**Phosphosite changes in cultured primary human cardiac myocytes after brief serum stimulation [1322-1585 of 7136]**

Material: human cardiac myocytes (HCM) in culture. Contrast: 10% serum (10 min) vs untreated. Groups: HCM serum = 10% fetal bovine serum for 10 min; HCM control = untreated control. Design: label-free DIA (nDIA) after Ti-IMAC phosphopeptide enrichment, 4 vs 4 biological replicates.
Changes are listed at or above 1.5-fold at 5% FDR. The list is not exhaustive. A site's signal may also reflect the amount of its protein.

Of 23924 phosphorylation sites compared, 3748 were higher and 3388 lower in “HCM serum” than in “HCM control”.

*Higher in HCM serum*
gene,site,accession,protein,factor,same direction in,q
ZNF507,S404,Q8TCN5,Zinc finger protein 507,10-fold,4/4,0.02
HNRNPA1,S368,P09651,Heterogeneous nuclear ribonucleoprotein A1,10-fold,4/4,0.02
CREM,S129,Q03060,cAMP-responsive element modulator,10-fold,4/4,0.02
MICAL2,S982,O94851,[F-actin]-monooxygenase MICAL2,10-fold,4/4,0.04
LSM12,T73,Q3MHD2,Protein LSM12,10-fold,4/4,0.02
TOP2B,T1292,Q02880,DNA topoisomerase 2-beta,10-fold,4/4,0.006
FAM83H,S513,Q6ZRV2,Protein FAM83H,10-fold,4/4,0.04
ELF4,T643,Q99607,ETS-related transcription factor Elf-4,10-fold,4/4,0.008
GORASP1,S220,Q9BQQ3,Golgi reassembly-stacking protein 1,10-fold,4/4,0.01
SPG11,S563,Q96JI7,Spatacsin,10-fold,4/4,0.03
ZNRF2,Y18,Q8NHG8,E3 ubiquitin-protein ligase ZNRF2,10-fold,4/4,0.04
USP36,S713,Q9P275,Ubiquitin carboxyl-terminal hydrolase 36,10-fold,4/4,0.0004
TMEM131L,S1277,A2VDJ0,Transmembrane protein 131-like,10-fold,4/4,0.001
MED26,T426,O95402,Mediator of RNA polymerase II transcription subunit 26,10-fold,4/4,0.004
SPECC1,S912,Q5M775,Cytospin-B,10-fold,4/4,0.0002
PHLDB1,S188,Q86UU1,Pleckstrin homology-like domain family B member 1,10-fold,4/4,0.04
HSP90AB1,S445,P08238,Heat shock protein HSP 90-beta,10-fold,4/4,0.002
SHANK3,S1240,Q9BYB0,SH3 and multiple ankyrin repeat domains protein 3,10-fold,4/4,0.0001
EHBP1,S787,Q8NDI1,EH domain-binding protein 1,10-fold,4/4,9e-06
SENP3,S44,Q9H4L4,Sentrin-specific protease 3,10-fold,4/4,0.002
PHF3,S1925,Q92576,PHD finger protein 3,9.9-fold,4/4,0.001
GIT2,S15,Q14161,ARF GTPase-activating protein GIT2,9.9-fold,4/4,0.002
MAP1A,S1004,P78559,Microtubule-associated protein 1A,9.9-fold,4/4,0.0006
KAT7,S50,O95251,Histone acetyltransferase KAT7,9.9-fold,4/4,0.01
PHC3,S315,Q8NDX5,Polyhomeotic-like protein 3,9.9-fold,4/4,0.03
FOSL2,S211,P15408,Fos-related antigen 2,9.8-fold,4/4,0.002
PEPD,T487,P12955,Xaa-Pro dipeptidase,9.8-fold,4/4,0.0005
URI1,T492,O94763,Unconventional prefoldin RPB5 interactor 1,9.8-fold,4/4,1e-05
CABIN1,S2159,Q9Y6J0,Calcineurin-binding protein cabin-1,9.8-fold,4/4,0.04
LRRC8D,T251,Q7L1W4,Volume-regulated anion channel subunit LRRC8D,9.8-fold,4/4,0.004
ARHGEF11,S232,O15085,Rho guanine nucleotide exchange factor 11,9.7-fold,4/4,0.0004
SIPA1L3,S1135,O60292,Signal-induced proliferation-associated 1-like protein 3,9.7-fold,4/4,0.0001
IRAK3,S110,Q9Y616,Interleukin-1 receptor-associated kinase 3,9.7-fold,4/4,7e-05
NR4A1,S205,P22736,Nuclear receptor subfamily 4immunitygroup A member 1,9.7-fold,4/4,0.0004
TP53BP1,S894,Q12888,TP53-binding protein 1,9.7-fold,4/4,0.0003
NSD3,T638,Q9BZ95,Histone-lysine N-methyltransferase NSD3,9.7-fold,4/4,0.001
SASH1,Y469,O94885,SAM and SH3 domain-containing protein 1,9.7-fold,4/4,0.0001
TRPS1,T815,Q9UHF7,Zinc finger transcription factor Trps1,9.7-fold,4/4,0.03
PDE1C,S472,Q14123,"Dual specificity calcium/calmodulin-dependent 3',5'-cyclic nucleotide phosphodiesterase 1C",9.6-fold,4/4,0.04
PHF3,S204,Q92576,PHD finger protein 3,9.6-fold,4/4,0.002
LIN54,S314,Q6MZP7,Protein lin-54 homolog,9.6-fold,4/4,0.0002
CYLD,Y566,Q9NQC7,Ubiquitin carboxyl-terminal hydrolase CYLD,9.6-fold,4/4,0.001
RAB14,S195,P61106,Ras-related protein Rab-14,9.6-fold,4/4,6e-05
SKI,S501,P12755,Ski oncogene,9.6-fold,4/4,0.0008
ALMS1,S3960,Q8TCU4,Centrosome-associated protein ALMS1,9.6-fold,4/4,0.003
ARHGEF28,S325,Q8N1W1,Rho guanine nucleotide exchange factor 28,9.6-fold,4/4,0.02
SLITRK4,S741,Q8IW52,SLIT and NTRK-like protein 4,9.5-fold,4/4,0.02
UBAP2,S277,Q5T6F2,Ubiquitin-associated protein 2,9.5-fold,4/4,0.04
MRTFB,T841,Q9ULH7,Myocardin-related transcription factor B,9.5-fold,4/4,0.003
GPBP1L1,S49,Q9HC44,Vasculin-like protein 1,9.5-fold,4/4,0.005
HNRNPA3,S370,P51991,Heterogeneous nuclear ribonucleoprotein A3,9.5-fold,4/4,0.04
FOXK1,S431,P85037,Forkhead box protein K1,9.5-fold,4/4,0.0005
FOXO3,S311,O43524,Forkhead box protein O3,9.5-fold,4/4,0.001
HDAC9,S611,Q9UKV0,Histone deacetylase 9,9.5-fold,4/4,0.01
AKT3,S472,Q9Y243,RAC-gamma serine/threonine-protein kinase,9.5-fold,4/4,7e-06
PCF11,S645,O94913,Pre-mRNA cleavage complex 2 protein Pcf11,9.5-fold,4/4,0.002
VIPAS39,S68,Q9H9C1,Spermatogenesis-defective protein 39 homolog,9.5-fold,4/4,0.001
TSHZ3,S325,Q63HK5,Teashirt homolog 3,9.4-fold,4/4,0.02
HOMER3,S141,Q9NSC5,Homer protein homolog 3,9.4-fold,4/4,0.02
ZMYM4,S242,Q5VZL5,Zinc finger MYM-type protein 4,9.4-fold,4/4,0.004
RAPGEF6,S1070,Q8TEU7,Rap guanine nucleotide exchange factor 6,9.4-fold,4/4,0.003
DENND4C,S1556,Q5VZ89,DENN domain-containing protein 4C,9.4-fold,4/4,0.04
LRRFIP1,S300,Q32MZ4,Leucine-rich repeat flightless-interacting protein 1,9.4-fold,4/4,0.002
PPP1R12B,S839,O60237,Protein phosphatase 1 regulatory subunit 12B,9.3-fold,4/4,0.0002
HECTD1,S1345,Q9ULT8,E3 ubiquitin-protein ligase HECTD1,9.3-fold,4/4,3e-05
VCPIP1,S757,Q96JH7,Deubiquitinating protein VCPIP1,9.2-fold,4/4,0.001
MTIF3,Y128,Q9H2K0,"Translation initiation factor IF-3, mitochondrial",9.2-fold,4/4,0.04
DNAJC30,S137,Q96LL9,"DnaJ homolog subfamily C member 30, mitochondrial",9.2-fold,4/4,0.003
LRRC41,T327,Q15345,Leucine-rich repeat-containing protein 41,9.1-fold,4/4,0.0001
TSC22D1,S414,Q15714,TSC22 domain family protein 1,9.1-fold,4/4,0.001
MPLKIP,S133,Q8TAP9,M-phase-specific PLK1-interacting protein,9.1-fold,4/4,5e-06
COL16A1,T258,Q07092,Collagen alpha-1(XVI) chain,9.1-fold,4/4,0.003
SNX17,S409,Q15036,Sorting nexin-17,9.1-fold,4/4,4e-05
RSBN1L,S96,Q6PCB5,Lysine-specific demethylase RSBN1L,9-fold,4/4,0.03
MARK2,S380,Q7KZI7,Serine/threonine-protein kinase MARK2,9-fold,4/4,0.02
PTDSS1,S11,P48651,Phosphatidylserine synthase 1,9-fold,4/4,0.005
SLC2A1,T234,P11166,"Solute carrier family 2, facilitated glucose transporter member 1",9-fold,4/4,0.02
ARHGAP31,S1054,Q2M1Z3,Rho GTPase-activating protein 31,9-fold,4/4,0.03
LMF1,S29,Q96S06,Lipase maturation factor 1,9-fold,4/4,0.004
WIZ,S1309,O95785,Protein Wiz,8.9-fold,4/4,0.006
REEP3,Y190,Q6NUK4,Receptor expression-enhancing protein 3,8.9-fold,4/4,0.001
NOSIP,S36,Q9Y314,Nitric oxide synthase-interacting protein,8.9-fold,4/4,7e-05
ZKSCAN1,S548,P17029,Zinc finger protein with KRAB and SCAN domains 1,8.9-fold,4/4,0.02
YTHDF2,S394,Q9Y5A9,YTH domain-containing family protein 2,8.8-fold,4/4,0.001
CBLL1,S201,Q75N03,E3 ubiquitin-protein ligase Hakai,8.8-fold,4/4,3e-05
RBM14,T231,Q96PK6,RNA-binding protein 14,8.7-fold,4/4,0.002
TRIO,S2440,O75962,Triple functional domain protein,8.7-fold,4/4,0.03
CDKN2AIP,S151,Q9NXV6,CDKN2A-interacting protein,8.7-fold,4/4,0.01
TOGARAM1,S1076,Q9Y4F4,TOG array regulator of axonemal microtubules protein 1,8.7-fold,4/4,5e-05
TBC1D23,T514,Q9NUY8,TBC1 domain family member 23,8.7-fold,4/4,0.03
SRRM2,S2343,Q9UQ35,Serine/arginine repetitive matrix protein 2,8.7-fold,4/4,0.005
C19orf47,S124,Q8N9M1,Uncharacterized protein C19orf47,8.6-fold,4/4,3e-05
SRRM2,T2289,Q9UQ35,Serine/arginine repetitive matrix protein 2,8.6-fold,4/4,2e-06
EIF2AK4,S572,Q9P2K8,eIF-2-alpha kinase GCN2,8.6-fold,4/4,0.0006
ZNF608,S440,Q9ULD9,Zinc finger protein 608,8.6-fold,4/4,0.0001
UBE4B,S31,O95155,Ubiquitin conjugation factor E4 B,8.6-fold,4/4,0.001
PNKP,T122,Q96T60,Bifunctional polynucleotide phosphatase/kinase,8.6-fold,4/4,0.005
BRPF3,S900,Q9ULD4,Bromodomain and PHD finger-containing protein 3,8.6-fold,4/4,0.0009
TAF4B,S595,Q92750,Transcription initiation factor TFIID subunit 4B,8.6-fold,4/4,0.005
SMARCB1,S129,Q12824,SWI/SNF-related matrix-associated actin-dependent regulator of chromatin subfamily B member 1,8.6-fold,4/4,0.001
CAMK4,S341,Q16566,Calcium/calmodulin-dependent protein kinase type IV,8.5-fold,4/4,0.01
NPEPPS,S39,P55786,Puromycin-sensitive aminopeptidase,8.5-fold,4/4,0.003
MACO1,S637,Q8N5G2,Macoilin,8.5-fold,4/4,0.03
IP6K1,S139,Q92551,Inositol hexakisphosphate kinase 1,8.5-fold,4/4,0.001
SCFD1,S384,Q8WVM8,Sec1 family domain-containing protein 1,8.5-fold,4/4,0.03
PCIF1,S116,Q9H4Z3,mRNA (2'-O-methyladenosine-N(6)-)-methyltransferase,8.4-fold,4/4,0.03
NPHP3,S1308,Q7Z494,Nephrocystin-3,8.4-fold,4/4,0.0003
COBLL1,S319,Q53SF7,Cordon-bleu protein-like 1,8.4-fold,4/4,0.009
NHS,S287,Q6T4R5,Actin remodeling regulator NHS,8.4-fold,4/4,0.0003
SPEN,T2938,Q96T58,Msx2-interacting protein,8.4-fold,4/4,0.04
LRRFIP1,S766,Q32MZ4,Leucine-rich repeat flightless-interacting protein 1,8.3-fold,4/4,0.0002
ZMYM4,S1181,Q5VZL5,Zinc finger MYM-type protein 4,8.3-fold,4/4,0.0001
SUGT1,T265,Q9Y2Z0,Protein SGT1 homolog,8.3-fold,4/4,6e-05
IBTK,S1195,Q9P2D0,Inhibitor of Bruton tyrosine kinase,8.3-fold,4/4,0.003
NOP2,S58,P46087,28S rRNA (cytosine(4447)-C(5))-methyltransferase,8.3-fold,4/4,7e-06
HDAC9,S22,Q9UKV0,Histone deacetylase 9,8.3-fold,4/4,1e-05
SRP72,S610,O76094,Signal recognition particle subunit SRP72,8.3-fold,4/4,0.002
EPB41L2,S881,O43491,Band 4.1-like protein 2,8.3-fold,4/4,7e-06
IRS2,S1174,Q9Y4H2,Insulin receptor substrate 2,8.3-fold,4/4,5e-05
KIDINS220,S1163,Q9ULH0,Kinase D-interacting substrate of 220 kDa,8.2-fold,4/4,0.04
HERC1,S2705,Q15751,Probable E3 ubiquitin-protein ligase HERC1,8.2-fold,4/4,0.008
CDK12,S1053,Q9NYV4,Cyclin-dependent kinase 12,8.2-fold,4/4,0.003
EPC1,S357,Q9H2F5,Enhancer of polycomb homolog 1,8.2-fold,4/4,0.0007
TBC1D16,S147,Q8TBP0,TBC1 domain family member 16,8.2-fold,4/4,0.007
POLR2A,Y1895,P24928,DNA-directed RNA polymerase II subunit RPB1,8.2-fold,4/4,0.04
C2CD2L,S674,O14523,Phospholipid transfer protein C2CD2L,8.2-fold,4/4,0.002
TCERG1,T591,O14776,Transcription elongation regulator 1,8.2-fold,4/4,0.002
ZNF217,S974,O75362,Zinc finger protein 217,8.2-fold,4/4,0.0003
THRAP3,S377,Q9Y2W1,Thyroid hormone receptor-associated protein 3,8.1-fold,4/4,2e-05
NUMA1,S1887,Q14980,Nuclear mitotic apparatus protein 1,8.1-fold,4/4,0.0007
LMO7,S1516,Q8WWI1,LIM domain only protein 7,8.1-fold,4/4,0.007
JCAD,S913,Q9P266,Junctional cadherin 5-associated protein,8.1-fold,4/4,0.003

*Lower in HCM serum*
symbol,site,accession,protein name,factor,same direction in,q
PALLD,S684,Q8WX93,Palladin,9.4-fold,4/4,0.004
SP100,S231,P23497,Nuclear autoantigen Sp-100,9.4-fold,4/4,0.01
LMTK2,S1397,Q8IWU2,Serine/threonine-protein kinase LMTK2,9.3-fold,4/4,7e-06
PEAK1,S587,Q9H792,Inactive tyrosine-protein kinase PEAK1,9.3-fold,4/4,0.003
IKBKG,S387,Q9Y6K9,NF-kappa-B essential modulator,9.3-fold,4/4,0.003
SCRIB,S1353,Q14160,Protein scribble homolog,9.3-fold,4/4,0.004
DENND2B,S309,P78524,DENN domain-containing protein 2B,9.3-fold,4/4,0.02
CEP78,T622,Q5JTW2,Centrosomal protein of 78 kDa,9.3-fold,4/4,0.03
USP34,S3358,Q70CQ2,Ubiquitin carboxyl-terminal hydrolase 34,9.3-fold,4/4,0.03
PSMD3,S415,O43242,26S proteasome non-ATPase regulatory subunit 3,9.3-fold,4/4,0.03
PEAK1,S1253,Q9H792,Inactive tyrosine-protein kinase PEAK1,9.3-fold,4/4,0.0003
ASAP1,S493,Q9ULH1,"Arf-GAP with SH3 domain, ANK repeat and PH domain-containing protein 1",9.2-fold,4/4,0.02
DAB2IP,S992,Q5VWQ8,Disabled homolog 2-interacting protein,9.2-fold,4/4,0.0004
MGLL,T10,Q99685,Monoglyceride lipase,9.1-fold,4/4,0.003
CLASP1,S590,Q7Z460,CLIP-associating protein 1,9.1-fold,4/4,0.04
NUP210,T1844,Q8TEM1,Nuclear pore membrane glycoprotein 210,9.1-fold,4/4,0.05
KANSL3,S511 and/or S515,Q9P2N6,KAT8 regulatory NSL complex subunit 3,9.1-fold,4/4,5e-06
NOTCH2,S1745,Q04721,Neurogenic locus notch homolog protein 2,9-fold,4/4,0.04
SQSTM1,S24,Q13501,Sequestosome-1,9-fold,4/4,4e-05
RASGRP1,S711,O95267,RAS guanyl-releasing protein 1,9-fold,4/4,0.04
KIAA1671,S749,Q9BY89,Uncharacterized protein KIAA1671,9-fold,4/4,0.01
IRS2,Y653,Q9Y4H2,Insulin receptor substrate 2,9-fold,4/4,0.03
CCDC120,S302,Q96HB5,Coiled-coil domain-containing protein 120,9-fold,4/4,0.001
GTF2F1,T437,P35269,General transcription factor IIF subunit 1,9-fold,4/4,8e-05
SORBS2,S235,O94875,Sorbin and SH3 domain-containing protein 2,9-fold,4/4,0.03
ANXA2,S89,P07355,Annexin A2,9-fold,4/4,0.01
CDR2L,S318,Q86X02,Cerebellar degeneration-related protein 2-like,9-fold,4/4,0.02
CHD3,S1549,Q12873,Chromodomain-helicase-DNA-binding protein 3,9-fold,4/4,0.001
R3HDM1,Y309,Q15032,R3H domain-containing protein 1,8.9-fold,4/4,0.005
IBTK,S1113,Q9P2D0,Inhibitor of Bruton tyrosine kinase,8.8-fold,4/4,0.004
TLN2,S1032,Q9Y4G6,Talin-2,8.8-fold,4/4,0.03
PALM,S189,O75781,Paralemmin-1,8.8-fold,4/4,0.005
ATP2B1,S8,P20020,Plasma membrane calcium-transporting ATPase 1,8.8-fold,4/4,0.01
CAMKK2,S132,Q96RR4,Calcium/calmodulin-dependent protein kinase kinase 2,8.8-fold,4/4,0.009
TBX2,T335,Q13207,T-box transcription factor TBX2,8.8-fold,4/4,9e-05
GEN1,S801,Q17RS7,Flap endonuclease GEN homolog 1,8.8-fold,4/4,0.02
YAP1,S388,P46937,Transcriptional coactivator YAP1,8.8-fold,4/4,0.0001
EIF5A,S44,P63241,Eukaryotic translation initiation factor 5A-1,8.7-fold,4/4,0.05
MAML1,S303,Q92585,Mastermind-like protein 1,8.7-fold,4/4,0.03
SRGAP2,T982,O75044,SLIT-ROBO Rho GTPase-activating protein 2,8.6-fold,4/4,0.004
ZNF335,S418,Q9H4Z2,Zinc finger protein 335,8.6-fold,4/4,0.05
RAB11FIP5,S188,Q9BXF6,Rab11 family-interacting protein 5,8.6-fold,4/4,0.0003
MBIP,S91,Q9NS73,MAP3K12-binding inhibitory protein 1,8.6-fold,4/4,0.03
TAF1D,S138,Q9H5J8,TATA box-binding protein-associated factor RNA polymerase I subunit D,8.6-fold,4/4,0.03
ZC3H12C,S123,Q9C0D7,Probable ribonuclease ZC3H12C,8.6-fold,4/4,0.004
CTBP2,S424,P56545,C-terminal-binding protein 2,8.6-fold,4/4,0.0001
SPEG,S371,Q15772,Striated muscle preferentially expressed protein kinase,8.6-fold,4/4,0.0001
SPEG,S2323,Q15772,Striated muscle preferentially expressed protein kinase,8.5-fold,4/4,0.03
ARHGEF40,T1074,Q8TER5,Rho guanine nucleotide exchange factor 40,8.5-fold,4/4,8e-06
ARID5B,S653,Q14865,AT-rich interactive domain-containing protein 5B,8.5-fold,4/4,0.02
SYNRG,S467,Q9UMZ2,Synergin gamma,8.5-fold,4/4,0.03
NAA80,S217,Q93015,N-alpha-acetyltransferase 80,8.5-fold,4/4,0.001
PRRT3,S774,Q5FWE3,Proline-rich transmembrane protein 3,8.5-fold,4/4,0.0002
CDC27,S426,P30260,Cell division cycle protein 27 homolog,8.4-fold,4/4,0.05
FAM171A1,S460,Q5VUB5,Protein FAM171A1,8.4-fold,4/4,2e-05
DLC1,S605,Q96QB1,Rho GTPase-activating protein 7,8.4-fold,4/4,0.02
DNAJC1,S381,Q96KC8,DnaJ homolog subfamily C member 1,8.4-fold,4/4,0.03
LZTS1,S254,Q9Y250,Leucine zipper putative tumor suppressor 1,8.4-fold,4/4,0.02
SETD2,S532,Q9BYW2,Histone-lysine N-methyltransferase SETD2,8.4-fold,4/4,9e-06
NACC2,S457,Q96BF6,Nucleus accumbens-associated protein 2,8.3-fold,4/4,0.0004
CRACD,S1201,Q6ZU35,Capping protein-inhibiting regulator of actin dynamics,8.3-fold,4/4,0.03
ZFHX3,S2226,Q15911,Zinc finger homeobox protein 3,8.3-fold,4/4,0.002
ARHGAP23,Y1250,Q9P227,Rho GTPase-activating protein 23,8.3-fold,4/4,0.002
NCL,T76,P19338,Nucleolin,8.3-fold,4/4,0.01
GNB1,S31,P62873,Guanine nucleotide-binding protein G(I)/G(S)/G(T) subunit beta-1,8.2-fold,4/4,0.003
CLASP1,S797,Q7Z460,CLIP-associating protein 1,8.2-fold,4/4,1e-06
TMCC2,S464,O75069,Transmembrane and coiled-coil domains protein 2,8.2-fold,4/4,0.04
MAST2,S1035,Q6P0Q8,Microtubule-associated serine/threonine-protein kinase 2,8.1-fold,4/4,0.006
SIK3,S978,Q9Y2K2,Serine/threonine-protein kinase SIK3,8.1-fold,4/4,0.02
CCNL2,S25,Q96S94,Cyclin-L2,8.1-fold,4/4,0.02
CDCA2,S936,Q69YH5,Cell division cycle-associated protein 2,8.1-fold,4/4,0.001
ITSN2,S210,Q9NZM3,Intersectin-2,8.1-fold,4/4,0.0002
TP53BP1,T1344,Q12888,TP53-binding protein 1,8.1-fold,4/4,0.005
PCM1,S384,Q15154,Pericentriolar material 1 protein,8.1-fold,4/4,0.02
SMG1,S2267,Q96Q15,Serine/threonine-protein kinase SMG1,8.1-fold,4/4,0.04
ASH1L,S22,Q9NR48,Histone-lysine N-methyltransferase ASH1L,8.1-fold,4/4,0.007
RSF1,S397,Q96T23,Remodeling and spacing factor 1,8.1-fold,4/4,0.001
JUNB,S117,P17275,Transcription factor JunB,8.1-fold,4/4,0.0003
HDAC5,S1108,Q9UQL6,Histone deacetylase 5,8-fold,4/4,0.001
CRTC1,S172,Q6UUV9,CREB-regulated transcription coactivator 1,7.9-fold,4/4,0.02
ELF4,S641,Q99607,ETS-related transcription factor Elf-4,7.9-fold,4/4,0.0001
FAM120A,S513,Q9NZB2,Constitutive coactivator of PPAR-gamma-like protein 1,7.9-fold,4/4,0.007
ATIC,T116,P31939,Bifunctional purine biosynthesis protein ATIC,7.9-fold,4/4,0.03
WEE1,S139,P30291,Wee1-like protein kinase,7.9-fold,4/4,0.03
TBKBP1,S393,A7MCY6,TANK-binding kinase 1-binding protein 1,7.9-fold,4/4,0.0002
TRPS1,Y806,Q9UHF7,Zinc finger transcription factor Trps1,7.9-fold,4/4,0.002
NOP2,S96,P46087,28S rRNA (cytosine(4447)-C(5))-methyltransferase,7.8-fold,4/4,0.02
WDR62,S1228,O43379,WD repeat-containing protein 62,7.8-fold,4/4,5e-06
NCAPG,T931,Q9BPX3,Condensin complex subunit 3,7.8-fold,4/4,0.0007
ARPP19,S104,P56211,cAMP-regulated phosphoprotein 19,7.8-fold,4/4,0.01
HNRNPL,S589,P14866,Heterogeneous nuclear ribonucleoprotein L,7.8-fold,4/4,0.002
PHLDB1,S501,Q86UU1,Pleckstrin homology-like domain family B member 1,7.8-fold,4/4,4e-06
SSH2,S487,Q76I76,Protein phosphatase Slingshot homolog 2,7.8-fold,4/4,0.0008
PLXNA3,T1590,P51805,Plexin-A3,7.8-fold,4/4,0.04
PRR5L,S29,Q6MZQ0,Proline-rich protein 5-like,7.8-fold,4/4,0.02
TRERF1,T767,Q96PN7,Transcriptional-regulating factor 1,7.8-fold,4/4,0.0001
MAP7D3,T258,Q8IWC1,MAP7 domain-containing protein 3,7.7-fold,4/4,0.04
TFE3,S560,P19532,Transcription factor E3,7.7-fold,4/4,0.0003
IQSEC1,S253,Q6DN90,IQ motif and SEC7 domain-containing protein 1,7.7-fold,4/4,0.03
CEP128,S971,Q6ZU80,Centrosomal protein of 128 kDa,7.7-fold,4/4,0.02
MAP1B,S2072,P46821,Microtubule-associated protein 1B,7.7-fold,4/4,0.003
OFD1,S850,O75665,Centriole and centriolar satellite protein OFD1,7.7-fold,4/4,0.03
NCOR2,S121,Q9Y618,Nuclear receptor corepressor 2,7.6-fold,4/4,0.01
LMOD1,S512,P29536,Leiomodin-1,7.6-fold,4/4,0.02
PSD3,S1012,Q9NYI0,PH and SEC7 domain-containing protein 3,7.6-fold,4/4,0.03
ZBTB37,S310,Q5TC79,Zinc finger and BTB domain-containing protein 37,7.6-fold,4/4,2e-05
METTL14,S27,Q9HCE5,N(6)-adenosine-methyltransferase non-catalytic subunit METTL14,7.6-fold,4/4,0.003
IARS1,S346,P41252,"Isoleucine--tRNA ligase, cytoplasmic",7.6-fold,4/4,0.04
COBLL1,S204,Q53SF7,Cordon-bleu protein-like 1,7.5-fold,4/4,0.001
CEP170,S1216,Q5SW79,Centrosomal protein of 170 kDa,7.5-fold,4/4,0.003
SPTBN1,S956,Q01082,"Spectrin beta chain, non-erythrocytic 1",7.5-fold,4/4,0.009
FHIP1B,S897,Q8N612,FHF complex subunit HOOK-interacting protein 1B,7.5-fold,4/4,9e-05
BCL9L,S21,Q86UU0,B-cell CLL/lymphoma 9-like protein,7.4-fold,4/4,0.0009
PRRC2C,S940,Q9Y520,Protein PRRC2C,7.4-fold,4/4,0.04
APC,S2374,P25054,Adenomatous polyposis coli protein,7.4-fold,4/4,0.03
FOXK2,S424,Q01167,Forkhead box protein K2,7.4-fold,4/4,2e-05
ATP2A2,S186,P16615,Sarcoplasmic/endoplasmic reticulum calcium ATPase 2,7.4-fold,4/4,0.03
MYO18A,S102,Q92614,Unconventional myosin-XVIIIa,7.4-fold,4/4,0.05
HACL1,S192,Q9UJ83,2-hydroxyacyl-CoA lyase 1,7.4-fold,4/4,0.006
SYNPO,S501,Q8N3V7,Synaptopodin,7.4-fold,4/4,0.02
IRS1,S383,P35568,Insulin receptor substrate 1,7.3-fold,4/4,0.003
GTF2F1,S436,P35269,General transcription factor IIF subunit 1,7.3-fold,4/4,0.0009
BIRC6,S2313,Q9NR09,Dual E2 ubiquitin-conjugating enzyme/E3 ubiquitin-protein ligase BIRC6,7.3-fold,4/4,0.03
UBR3,S1054,Q6ZT12,E3 ubiquitin-protein ligase UBR3,7.3-fold,4/4,0.02
DLST,S81,P36957,"Dihydrolipoyllysine-residue succinyltransferase component of 2-oxoglutarate dehydrogenase complex, mitochondrial",7.3-fold,4/4,0.007
ATP6V1G2,S3,O95670,V-type proton ATPase subunit G 2,7.3-fold,4/4,0.01
TNRC6A,S1503,Q8NDV7,Trinucleotide repeat-containing gene 6A protein,7.3-fold,4/4,0.007
IBTK,S1004,Q9P2D0,Inhibitor of Bruton tyrosine kinase,7.2-fold,4/4,0.009
ANKRD13A,T212,Q8IZ07,Ankyrin repeat domain-containing protein 13A,7.2-fold,4/4,0.007
DBF4,S359,Q9UBU7,Protein DBF4 homolog A,7.2-fold,4/4,0.01
BCL9,S878,O00512,B-cell CLL/lymphoma 9 protein,7.2-fold,4/4,0.0004
EHBP1L1,T454,Q8N3D4,EH domain-binding protein 1-like protein 1,7.2-fold,4/4,0.001